== Arabidopsis thaliana APX3 (L-ascorbate peroxidase 3) ==

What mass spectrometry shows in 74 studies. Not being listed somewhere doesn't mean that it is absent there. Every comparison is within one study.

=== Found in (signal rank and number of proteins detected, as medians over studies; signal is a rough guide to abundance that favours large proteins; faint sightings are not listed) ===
* mature pollen | rank 130 of 3700 (1 study)
* embryo | rank 120 of 1900 (1 study)
* cell suspension culture | rank 400 of 4800 (1 study)
* whole plant | rank 430 of 4600 (5 studies, 370 to 810)
* cultured cells | rank 450 of 3500 (3 studies, 120 to 1300)
* seedling | rank 480 of 3800 (19 studies, middle half 340 to 690)
* rosette | rank 410 of 2700 (4 studies, 350 to 510)
* leaf | rank 410 of 2500 (15 studies, middle half 400 to 590)
* leaf trichomes | rank 270 of 940 (1 study)
* seedling (Arabidopsis thaliana with Actinacidiphila bryophytorum) | rank 500 of 2400 (1 study)
* seedling (Arabidopsis thaliana with Actinacidiphila cocklensis) | rank 520 of 2400 (1 study)
* shoot | rank 860 of 4400 (5 studies, 340 to 1000)
* root | rank 1000 of 5700 (6 studies, 600 to 1600)
* seed | rank 1800 of 7800 (1 study)
* leaf epidermis (Arabidopsis thaliana with Fusarium graminearum) | rank 1300 of 3600 (1 study)
* leaf epidermis | rank 1400 of 3700 (1 study)
* dry seed | rank 1500 of 2800 (1 study)

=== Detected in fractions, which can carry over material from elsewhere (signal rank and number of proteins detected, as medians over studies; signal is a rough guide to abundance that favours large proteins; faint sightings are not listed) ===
* chloroplasts | rank 130 of 3700 (1 study)
* root, plasma membrane | rank 190 of 4800 (1 study)
* leaf, membranes | rank 170 of 2000 (2 studies, 83 to 260)
* inflorescence, nuclei-enriched extract | rank 280 of 3200 (1 study)
* pollen, mitochondria | rank 160 of 880 (1 study)
* seed, polysomes | rank 430 of 5300 (1 study)
* hypocotyl, membranes | rank 180 of 910 (1 study)
* shoot, thylakoids | rank 480 of 2600 (1 study)
* leaf, thylakoid membranes | rank 430 of 2000 (1 study)
* leaf, cell wall | rank 510 of 2300 (1 study)
* seed, monosomes | rank 1200 of 6300 (1 study)
* cell suspension culture, soluble fraction | rank 1600 of 6000 (1 study)

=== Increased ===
* leaves of hydroponically grown Arabidopsis thaliana Col-0 wild-type plants; cold (5 °C, 7 days) at low light vs 20 °C at standard light, both with dexamethasone: 2.2x
* leaves of hydroponically grown Arabidopsis thaliana plants carrying dexamethasone-inducible Agrobacterium ipt (DEX:IPT); cold (5 °C, 7 days) in the dark vs 20 °C at standard light, both with dexamethasone: 1.9x
* seeds of Arabidopsis thaliana Col-0; 48 h vs 26 h after imbibition: 7.1x (n=3)
* seeds of Arabidopsis thaliana accession Col-0; imbibed (48 h) vs after-ripened seeds, monosomal fraction: 3.5x (n=3)
* seeds of Arabidopsis thaliana accession Col-0; imbibed (48 h) vs freshly harvested seeds, polysomal fraction: 3.8x (n=3)

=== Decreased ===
* seeds of Arabidopsis thaliana Col-0; 72 h vs 48 h after imbibition: 2.4x (n=3)
* seeds of Arabidopsis thaliana accession Cvi-0 vs seeds of Arabidopsis thaliana accession Col-0; Cvi-0 vs Col-0, imbibed seeds, monosomal fraction: 4x (n=3)
* seeds of Arabidopsis thaliana accession Cvi-0 vs seeds of Arabidopsis thaliana accession Col-0; Cvi-0 vs Col-0, imbibed seeds, polysomal fraction: 6.4x (n=3)

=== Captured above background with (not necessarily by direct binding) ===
* anti-GFP pull-downs from three-week-old Arabidopsis thaliana plants; SWP73B-YFP pull-down vs YFP-only control: 2.6x (n=6)
* streptavidin pull-downs from 7-day-old Arabidopsis thaliana seedlings expressing TurboID-Venus-ROP6 vs streptavidin pull-downs from 7-day-old Arabidopsis thaliana seedlings expressing TurboID-YFP; TurboID-ROP6 pull-down vs TurboID-YFP alone, both mock-treated: quantified only in ROP6 mock (n=3)

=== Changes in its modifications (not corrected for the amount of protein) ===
* K223 ubiquitination (K-ε-GG) (Q42564): 10-day-old Arabidopsis thaliana seedlings; dexamethasone (10 µM, 6 h, VND7 induction) vs mock, in VND7-VP16-GR line: 1.9x lower (n=4)